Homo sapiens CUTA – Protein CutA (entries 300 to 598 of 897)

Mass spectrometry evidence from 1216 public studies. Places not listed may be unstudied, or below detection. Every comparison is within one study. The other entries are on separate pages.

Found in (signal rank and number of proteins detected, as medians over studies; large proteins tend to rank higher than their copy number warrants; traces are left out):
iPSC-derived neurons	no. 1500 of 6900 (5 studies, 320 to 1900)
colorectal cancer organoids	no. 1400 of 6200 (3 studies, 1300 to 1800)
air-liquid interface bronchial epithelial cultures (Homo sapiens with Rhinovirus C)	no. 780 of 1900 (1 study)
SK-HEP-1 cells	no. 1100 of 3600 (1 study)
3D intestinal model (Homo sapiens with Entamoeba histolytica)	no. 630 of 1200 (1 study)
interventricular septum	no. 1300 of 5400 (1 study)
iPSC-derived midbrain dopaminergic neurons	no. 1500 of 6800 (2 studies, 660 to 2300)
BT12 cells	no. 870 of 2400 (1 study)
peripheral blood leukemia cells	no. 1300 of 5600 (3 studies, 1300 to 1600)
T cells	no. 1000 of 3300 (4 studies, 460 to 2100)
blastocyst	no. 1400 of 5800 (1 study)
head and neck squamous cell carcinoma tumor	no. 1700 of 9200 (1 study)
A1847 cells	no. 1200 of 4400 (1 study)
HFF-1 cells (Homo sapiens with Human betaherpesvirus 5)	no. 1300 of 5100 (1 study)
SET-2 cells	no. 1400 of 5900 (1 study)
breast tumor	no. 1200 of 4400 (6 studies, 640 to 2600)
THP-1 cells	no. 1300 of 4800 (15 studies, middle half 900 to 2100)
CD34+ bone marrow cells	no. 1200 of 4100 (1 study)
red blood cells	no. 530 of 840 (1 study)
patient-derived glioblastoma cells	no. 1200 of 4100 (1 study)
SK-N-SH cells (Homo sapiens with Severe acute respiratory syndrome coronavirus 2)	no. 1200 of 4600 (1 study)
colon submucosa/wall	no. 1000 of 3000 (1 study)
HGEK-16 gingival keratinocytes (Homo sapiens with Aggregatibacter actinomycetemcomitans)	no. 1100 of 3300 (1 study)
JeKo-1 cells	no. 1400 of 5500 (1 study)
glomerulus	no. 790 of 1800 (1 study)
MDA-MB-231 cells	no. 1200 of 4000 (29 studies, middle half 790 to 1700)
H226 cells	no. 1000 of 3100 (1 study)
podocytes	no. 920 of 2400 (1 study)
brown adipocytes	no. 1000 of 3100 (1 study)
H1975 cells	no. 1000 of 3000 (1 study)
SK-N-SH cells (Homo sapiens with West Nile virus)	no. 1100 of 3200 (1 study)
MelJuSo cells	no. 1300 of 5000 (2 studies, 720 to 1900)
alveolar type 2 epithelial cells	no. 960 of 2600 (1 study)
786-O cells	no. 820 of 1900 (2 studies, 350 to 1300)
SUIT-2 cells	no. 860 of 2100 (1 study)
U251 cells	no. 1400 of 5400 (3 studies, 1100 to 4100)
pancreatic duct-like organoids	no. 1400 of 5200 (2 studies, 1200 to 1600)
coronary artery	no. 570 of 880 (1 study)
subcutaneous adipose tissue	no. 1100 of 3100 (4 studies, 920 to 1300)
Hs68 cells	no. 650 of 1200 (1 study)
melanoma	no. 1600 of 7300 (3 studies, 1200 to 4200)
memory T cells	no. 1400 of 5500 (1 study)
SH-SY5Y cells	no. 1600 of 7100 (14 studies, middle half 920 to 3100)
bone marrow reticulocytes	no. 810 of 1700 (1 study)
A549-ACE2 cells	no. 1400 of 5400 (2 studies, 1200 to 1600)
CFPAC-1 cells	no. 890 of 2100 (1 study)
MCF10A cells	no. 1500 of 6000 (8 studies, middle half 1400 to 2200)
heart left ventricle	no. 1400 of 5500 (3 studies, 560 to 2500)
peripheral blood AML blasts	no. 1500 of 5500 (1 study)
A549-ACE2 cells (Homo sapiens with Severe acute respiratory syndrome coronavirus 2)	no. 1400 of 5400 (2 studies, 1300 to 1600)
reticulocytes	no. 670 of 1200 (1 study)
primary hepatocytes	no. 1400 of 4900 (3 studies, 670 to 3000)
organotypic epidermis	no. 1600 of 6700 (1 study)
mitral valve	no. 1100 of 3000 (1 study)
hTERT-BJ-5ta fibroblasts	no. 950 of 2300 (1 study)
IMR-90 cells	no. 1700 of 7500 (1 study)
HEL92.1.7 cells	no. 1500 of 5800 (1 study)
foreskin fibroblasts	no. 1100 of 3000 (3 studies, 640 to 2100)
liver	no. 1400 of 4700 (15 studies, middle half 1000 to 1700)
HepAD38 cells	no. 1300 of 4400 (1 study)
fibroblasts	no. 1500 of 5700 (4 studies, 940 to 4100)
mammary xenograft tumor (Homo sapiens with Mus musculus)	no. 1800 of 8100 (1 study)
fibroblasts (Homo sapiens with Murine respirovirus)	no. 1700 of 7300 (1 study)
THP-1 cells (Homo sapiens with Mycobacterium marinum)	no. 1100 of 3100 (1 study)
A375 cells	no. 1500 of 5800 (13 studies, middle half 980 to 2200)
mural thrombus	no. 840 of 1700 (1 study)
HGEK-16 gingival keratinocytes (Homo sapiens with Aggregatibacter aphrophilus)	no. 1200 of 3300 (1 study)
3D intestinal model	no. 660 of 1100 (1 study)
colon organoids	no. 1200 of 3300 (3 studies, 910 to 2200)
stem cell-derived cardiomyocyte aggregates	no. 1300 of 4000 (1 study)
hepatocytes	no. 1200 of 3400 (6 studies, 430 to 2100)
menstrual blood-derived mesenchymal stem cells	no. 730 of 1300 (1 study)
MEL202 R625G-DEG cells	no. 1800 of 7900 (1 study)
CD8+ T cells	no. 1000 of 2600 (1 study)
NB1 cells	no. 1900 of 8300 (2 studies, 800 to 2900)
iPSC-derived podocytes	no. 1200 of 3400 (1 study)
A549-ACE2 cells (Homo sapiens with Severe acute respiratory syndrome-related coronavirus)	no. 1600 of 5700 (1 study)
Jurkat cells	no. 1600 of 6200 (15 studies, middle half 720 to 2100)
NCI-H2030 cells	no. 1700 of 6500 (2 studies, 660 to 2700)
22Rv1 cells	no. 1500 of 5100 (8 studies, middle half 1300 to 2100)
intestine	no. 1000 of 2400 (2 studies, 950 to 1100)
MDA-MB-436 cells	no. 850 of 1600 (1 study)
SK-N-BE(2) cells (Homo sapiens with Human alphaherpesvirus 3)	no. 1600 of 5600 (1 study)
SKM-1 cells	no. 1600 of 6000 (1 study)
COR-L24 cells	no. 1900 of 8500 (1 study)
Purkinje cells	no. 1200 of 3400 (1 study)
RT-112 cells	no. 1100 of 2600 (2 studies, 370 to 1800)
SK-N-SH cells (Homo sapiens with Japanese encephalitis virus)	no. 1200 of 3200 (1 study)
HT-1080 cells	no. 1500 of 5000 (5 studies, 920 to 3500)
differentiated neural progenitor cells	no. 1700 of 5900 (1 study)
iPSC-derived neuronal cells	no. 1900 of 7600 (1 study)
B-ALL cells	no. 920 of 1800 (1 study)
hepatocyte spheroids	no. 1200 of 3200 (3 studies, 640 to 1600)
PL-21 cells	no. 1600 of 5700 (1 study)
T24 cells	no. 1900 of 7700 (2 studies, 1400 to 2400)
umbilical cord blood	no. 1000 of 2200 (1 study)
HepaRG cells	no. 1000 of 2300 (2 studies, 790 to 1300)
OE19 cells	no. 1200 of 3200 (1 study)
placenta	no. 970 of 2000 (2 studies, 560 to 1400)
Hs 766T cells	no. 1000 of 2100 (1 study)
HGEK-16 gingival keratinocytes (Homo sapiens with Aggregatibacter aphrophilus with Aggregatibacter actinomycetemcomitans)	no. 1300 of 3300 (1 study)
RS4;11 cells	no. 1700 of 5800 (1 study)
AMO-1 cells	no. 1400 of 3900 (2 studies, 1200 to 1500)
epidermal keratinocytes	no. 1100 of 2600 (2 studies, 200 to 2000)
NALM-6 cells	no. 2000 of 8100 (1 study)
induced pluripotent stem cells	no. 1900 of 7200 (17 studies, middle half 750 to 3500)
olfactory bulb	no. 1200 of 3000 (2 studies, 1100 to 1400)
UT-7 cells	no. 1700 of 5900 (1 study)
ocular surface	no. 890 of 1600 (1 study)
H9 embryonic stem cells	no. 1500 of 4600 (1 study)
tumor interstitial fluid	no. 1100 of 2200 (1 study)
myocardium	no. 1200 of 2800 (1 study)
HFFF-TERT fibroblasts	no. 1900 of 6900 (2 studies, 1500 to 2300)
oral squamous cell carcinoma tissue	no. 930 of 1700 (1 study)
Huh7 cells (Homo sapiens with Severe acute respiratory syndrome coronavirus 2)	no. 1500 of 4200 (1 study)
WPMY-1 cells	no. 1300 of 3100 (1 study)
cerebellum	no. 1300 of 3300 (3 studies, 970 to 1400)
macrophages	no. 1400 of 3900 (1 study)
monocyte-derived mature dendritic cells (Homo sapiens with Human alphaherpesvirus 1)	no. 1400 of 3900 (1 study)
glioblastoma stem cells	no. 1300 of 3400 (1 study)
prostate tumor orthograft (Homo sapiens with Mus musculus)	no. 1200 of 3000 (1 study)
PNT1A cells	no. 1700 of 5300 (1 study)
meninges	no. 1200 of 2800 (2 studies, 800 to 1600)
KG-1 cells	no. 1800 of 6000 (1 study)
type 1 skeletal muscle fibers	no. 1000 of 1900 (1 study)
HEK293T cells (Homo sapiens with Severe acute respiratory syndrome coronavirus 2)	no. 1700 of 5200 (1 study)
lung tumor	no. 1600 of 4700 (5 studies, 1400 to 2500)
2102Ep cells	no. 1300 of 3200 (1 study)
skeletal muscle myotubes	no. 1400 of 3400 (2 studies, 690 to 2000)
occipital cortex	no. 1400 of 3800 (1 study)
mature monocyte-derived dendritic cells (Homo sapiens with human herpesvirus 1)	no. 1400 of 3800 (1 study)
BT-20 cells	no. 1800 of 6000 (2 studies, 760 to 2900)
EOL-1 cells	no. 1800 of 5900 (1 study)
colon	no. 1600 of 4400 (5 studies, 580 to 2700)
bronchoalveolar lavage fluid	no. 1100 of 2000 (3 studies, 830 to 1300)
SW1463 cells	no. 2200 of 8600 (1 study)
NCI-H23 cells	no. 1800 of 5400 (2 studies, 600 to 2900)
SCC-25 cells	no. 1400 of 3300 (1 study)
skeletal muscle fibers	no. 1200 of 2400 (3 studies, 810 to 1900)
platelets	no. 1300 of 3100 (5 studies, 820 to 1700)
monocytes	no. 1400 of 3400 (2 studies, 1000 to 1800)
MIA PaCa-2 cells	no. 1700 of 5200 (9 studies, middle half 890 to 2500)
temporal lobe	no. 1500 of 3800 (1 study)
HUVEC-CS cells	no. 1900 of 5900 (1 study)
mature monocyte-derived dendritic cells	no. 1500 of 3800 (1 study)
iPSC-derived myoblasts	no. 1800 of 5700 (1 study)
SQ20B cells	no. 1400 of 3200 (1 study)
type 2 skeletal muscle fibers	no. 1100 of 1900 (1 study)
kidney cortex	no. 1700 of 4600 (2 studies, 1600 to 1700)
PLB-985 cells	no. 1900 of 5900 (1 study)
Mono-Mac-6 cells	no. 1900 of 6000 (1 study)
luminal progenitor cells	no. 1900 of 5800 (1 study)
acute myeloid leukemia cells	no. 1600 of 4300 (1 study)
stem cell-derived islets	no. 1700 of 4700 (1 study)
HFFF-TERT fibroblasts (Homo sapiens with Vaccinia virus)	no. 2100 of 6900 (2 studies, 1600 to 2500)
SIG-M5 cells	no. 1900 of 5800 (1 study)
ALL-SIL cells	no. 1400 of 3300 (1 study)
white blood cells	no. 1100 of 2100 (2 studies, 320 to 2000)
OCI cells	no. 1300 of 2900 (1 study)
Capan-2 cells	no. 1200 of 2200 (1 study)
AML cells	no. 1900 of 5700 (3 studies, 630 to 2400)
visceral adipose tissue	no. 1100 of 1900 (2 studies, 880 to 1300)
A549 cells	no. 2000 of 6500 (21 studies, middle half 1500 to 3100)
monocyte-derived mature dendritic cells	no. 1600 of 3900 (1 study)
P12-ICHIKAWA cells	no. 1400 of 3300 (1 study)
MDA-MB-468 cells	no. 1900 of 5600 (5 studies, 1000 to 2700)
thymus	no. 1400 of 3100 (1 study)
HGEK-16 gingival keratinocytes	no. 1400 of 3100 (1 study)
NB4 cells	no. 1800 of 4900 (2 studies, 1500 to 2100)
A549 cells (Homo sapiens with Severe acute respiratory syndrome coronavirus 2)	no. 1700 of 4500 (3 studies, 370 to 3500)
NCI-H1650 cells	no. 1500 of 3300 (1 study)
diffuse intrinsic pontine glioma cells	no. 1300 of 2600 (1 study)
U937 cells	no. 1800 of 4900 (5 studies, 710 to 3700)
kidney tubules	no. 1800 of 5000 (1 study)
HCT116 cells	no. 1800 of 5100 (28 studies, middle half 1300 to 2400)
hippocampus	no. 1400 of 3000 (2 studies, 820 to 2000)
blood platelets	no. 1100 of 1900 (3 studies, 600 to 1600)
H1688 cells	no. 1200 of 2200 (1 study)
kidney	no. 1300 of 2700 (8 studies, middle half 1200 to 1500)
Caco-2 cells (Homo sapiens with Severe acute respiratory syndrome coronavirus 2)	no. 1800 of 4900 (3 studies, 1400 to 2500)
differentiated neurons	no. 1500 of 3200 (1 study)
MM6 cells	no. 2000 of 5900 (1 study)
cortical organoids	no. 1500 of 3400 (3 studies, 450 to 1800)
tumor pericytes	no. 2000 of 5600 (1 study)
PEER cells	no. 1500 of 3400 (1 study)
gastric tumor stroma	no. 1000 of 1500 (1 study)
SUM159PT cells	no. 2000 of 5600 (4 studies, 1100 to 2400)
BEAS-2B cells	no. 1900 of 5100 (2 studies, 200 to 3600)
pancreatic tumor	no. 2400 of 8200 (2 studies, 1900 to 2900)
low-grade serous ovarian carcinoma cell lines	no. 2000 of 5500 (1 study)
iPSC-derived cardiac cells	no. 2200 of 6800 (1 study)
WM239A cells	no. 2200 of 7200 (1 study)
JSQ-3 cells	no. 1500 of 3300 (1 study)
DAOY cells	no. 2100 of 5900 (2 studies, 1100 to 3000)
VCaP cells	no. 2100 of 6300 (2 studies, 480 to 3800)
KARPAS-45 cells	no. 1600 of 3400 (1 study)
cancer cell lines	no. 2200 of 6900 (2 studies, 1200 to 3200)
SUP-T1 cells	no. 1500 of 3100 (1 study)
LOUCY cells	no. 1600 of 3600 (1 study)
Calu-3 cells (Homo sapiens with Severe acute respiratory syndrome coronavirus 2)	no. 2400 of 7500 (2 studies, 1000 to 3700)
WI-38 cells	no. 1400 of 2500 (1 study)
HK-2 cells (Homo sapiens with Severe acute respiratory syndrome coronavirus 2)	no. 1800 of 4300 (1 study)
left atrium	no. 2000 of 5300 (1 study)
CD4+CCR6+ T cells	no. 1900 of 5000 (1 study)
HaCaT cells (Homo sapiens with Human alphaherpesvirus 1)	no. 2200 of 6600 (1 study)
retina	no. 1800 of 4100 (2 studies, 340 to 3200)
CCRF-CEM cells	no. 1700 of 3600 (1 study)
gastric tumor tissue immune cells	no. 1100 of 1600 (1 study)
right atrium	no. 2000 of 5200 (2 studies, 1700 to 2300)
HPB-ALL cells	no. 1600 of 3200 (1 study)
AGS cells	no. 2000 of 5300 (3 studies, 1900 to 2100)
keratinocytes	no. 1800 of 4100 (4 studies, 1100 to 2300)
BE(2)-C cells	no. 2100 of 5400 (2 studies, 610 to 3600)
lung	no. 2000 of 4700 (7 studies, 810 to 3200)
OVCAR-8 cells	no. 2300 of 6300 (2 studies, 170 to 4400)
hepatic stellate cells	no. 2300 of 6400 (1 study)
SW620 cells	no. 2300 of 6500 (3 studies, 900 to 3900)
CD34+ hematopoietic stem/progenitor cells	no. 2400 of 7000 (1 study)
KG-1a cells	no. 2200 of 6000 (1 study)
adrenal medulla	no. 1400 of 2400 (1 study)
T-REx-293 cells	no. 2400 of 7100 (2 studies, 2200 to 2600)
N/TERT keratinocytes	no. 2000 of 4700 (1 study)
MDA-MB-231-LM2 cells	no. 2200 of 5600 (1 study)
GAMG cells	no. 2400 of 7000 (2 studies, 960 to 3900)
embryonic stem cells	no. 2400 of 7100 (6 studies, 560 to 3800)
RPTEC/TERT1 cells	no. 1700 of 3300 (2 studies, 1400 to 1900)
appendix	no. 1300 of 2000 (1 study)
cytotrophoblast progenitor cells	no. 1600 of 2900 (1 study)
ME-1 cells	no. 2200 of 5800 (1 study)
SK-MEL-147 cells	no. 2600 of 8000 (1 study)
Caco-2 cells	no. 2000 of 4500 (5 studies, 840 to 3600)
SGBS preadipocytes	no. 1500 of 2600 (1 study)
pancreas	no. 2300 of 6200 (3 studies, 580 to 3200)
CHLA-266 cells	no. 1600 of 2700 (1 study)
UPMM3 cells	no. 1700 of 3200 (1 study)
Kasumi-1 cells	no. 2000 of 4500 (3 studies, 1200 to 2200)
HaCaT cells	no. 2500 of 7100 (4 studies, 540 to 5000)
MOLT-4 cells	no. 2200 of 5600 (2 studies, 2200 to 2300)
gastric cancer cell lines	no. 2600 of 7500 (1 study)
pelvis	no. 2200 of 5400 (1 study)
Ewing sarcoma cells	no. 2600 of 7300 (1 study)
temporal cortex	no. 2200 of 5300 (1 study)
adipose tissue mast cells	no. 1700 of 3000 (1 study)
JJN-3 cells	no. 2800 of 8400 (1 study)
ileum	no. 1800 of 3500 (1 study)
OV231 cells	no. 2600 of 7200 (1 study)
H1944 cells	no. 1600 of 2700 (1 study)
NCI-H838 cells	no. 1700 of 3100 (1 study)
neutrophils	no. 1700 of 2900 (5 studies, 1500 to 2400)
EBC-1 cells	no. 2200 of 5000 (2 studies, 740 to 3600)
lymph node	no. 1400 of 2000 (1 study)
enteroids	no. 2500 of 6300 (1 study)
HFFF-TERT fibroblasts (Homo sapiens with Human betaherpesvirus 5)	no. 2600 of 7000 (2 studies, 2100 to 3100)
soleus muscle	no. 2100 of 4700 (2 studies, 2000 to 2300)
EA.hy926 cells	no. 2800 of 7900 (2 studies, 2200 to 3400)
skin-derived mast cells	no. 2000 of 4100 (1 study)
naive pluripotent stem cells	no. 2100 of 4300 (1 study)
TEX cells	no. 2600 of 6800 (1 study)
THP-1 cells (Homo sapiens with Semliki Forest virus)	no. 2200 of 4900 (1 study)
KBM-7 cells	no. 2800 of 7500 (1 study)
neuroblastoma cells	no. 2000 of 3800 (1 study)
low-density neutrophils	no. 1800 of 3200 (1 study)
A431/CCKBR cells	no. 1900 of 3500 (1 study)
low-grade serous ovarian cancer cells	no. 1900 of 3400 (1 study)
LS1034 cells	no. 2900 of 7900 (1 study)
naive T cells	no. 2400 of 5400 (1 study)
embryoid bodies	no. 2700 of 7200 (1 study)
mesenchymal stem cells	no. 2600 of 6300 (3 studies, 810 to 3600)
A431 cells	no. 2500 of 6200 (4 studies, 530 to 3900)
Panc 10.05 cells	no. 2400 of 5500 (1 study)
peripheral blood leukocytes	no. 2100 of 4100 (1 study)
92-1 cells	no. 1800 of 2900 (1 study)
dorsolateral prefrontal cortex	no. 1700 of 2800 (1 study)
A673 cells	no. 2500 of 5900 (2 studies, 1700 to 3300)
brain microvascular endothelial cells	no. 2300 of 4900 (5 studies, 1200 to 2700)
skin mast cells	no. 1800 of 2900 (1 study)
HSB-2 cells	no. 1900 of 3300 (1 study)
UPMM2 cells	no. 1800 of 3000 (1 study)
exocrine pancreas parenchyma	no. 2500 of 5900 (1 study)
internal thoracic artery endothelial cells	no. 1800 of 3000 (1 study)
MOLT-16 cells	no. 1900 of 3400 (1 study)
iPSC-derived retinal pigment epithelium	no. 2900 of 7600 (1 study)
sperm	no. 1900 of 3300 (6 studies, 400 to 3400)
iris	no. 1800 of 2800 (1 study)
stem cell-derived cerebral organoids	no. 2500 of 5600 (1 study)
pancreatic stroma	no. 2400 of 5300 (1 study)
lentoid bodies	no. 3100 of 8700 (1 study)
cultured cancer cells	no. 3100 of 8300 (1 study)
LM2 cells	no. 2900 of 7400 (1 study)
1321N1 cells	no. 3500 of 11000 (1 study)
uterine fluid	no. 1700 of 2400 (1 study)
SKOV3-IP1 cells	no. 2700 of 6300 (1 study)
UM-UC-3 cells	no. 2200 of 4100 (2 studies, 1500 to 2800)
peripheral blood mononuclear cells	no. 2700 of 6100 (4 studies, 800 to 4300)
ARPE-19 cells	no. 2800 of 6600 (2 studies, 2600 to 2900)
BT-474 cells	no. 2600 of 5800 (4 studies, 1300 to 3300)
A-498 cells	no. 2500 of 5300 (2 studies, 2100 to 2900)
CuFi-5 cells	no. 2100 of 3700 (1 study)
brainstem	no. 2200 of 4000 (1 study)